Cricetulus griseus LOC100765627 Nucleoside diphosphate kinase

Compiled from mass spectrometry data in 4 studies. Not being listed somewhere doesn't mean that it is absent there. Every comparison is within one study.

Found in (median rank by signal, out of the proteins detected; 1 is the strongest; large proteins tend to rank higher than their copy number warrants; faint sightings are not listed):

• CHO-K1 cells	no. 190 of 4400 (3 studies, 28 to 250)
• CHO-K1GS cells	no. 890 of 4700 (1 study)

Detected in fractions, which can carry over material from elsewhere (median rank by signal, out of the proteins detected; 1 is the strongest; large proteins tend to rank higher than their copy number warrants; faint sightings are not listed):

• CHO cells, culture medium	no. 25 of 1400 (1 study)